# XP_003126030.2 (NADH-cytochrome b5 reductase 3-like), Sus scrofa

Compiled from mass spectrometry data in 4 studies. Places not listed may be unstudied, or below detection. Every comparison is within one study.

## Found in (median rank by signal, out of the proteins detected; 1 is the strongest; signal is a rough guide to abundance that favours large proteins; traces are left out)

- maxillary alveolar bone  rank 95 of 430 (1 study)
- mandibular alveolar bone  rank 100 of 400 (1 study)
- muscle satellite cells  rank 340 of 2700 (1 study)
- skeletal muscle (thigh)  rank 550 of 1700 (1 study)
- skeletal muscle  rank 600 of 1800 (2 studies, 560 to 640)
- skeletal muscle (upper arm)  rank 610 of 1600 (1 study)
- heart  rank 600 of 1300 (2 studies, 500 to 700)